## Pseudomonas putida PP_1646 (Thioredoxin, putative)

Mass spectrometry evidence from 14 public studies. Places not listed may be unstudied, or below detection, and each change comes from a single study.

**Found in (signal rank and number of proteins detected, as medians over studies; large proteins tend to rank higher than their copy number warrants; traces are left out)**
* cultured cells: rank 970 of 2000 (14 studies, middle half 790 to 1100)

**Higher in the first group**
* L-malate added to D-alanine vs D-alanine alone, in engineered Pseudomonas putida KT2440 strain grown in M9 minimal medium: 1.9× (n=3)

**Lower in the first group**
* isoprenol vs no isoprenol, in Pseudomonas putida KT2440 strain HGL0496 cultured in M9 glucose medium: 1.5× (n=3)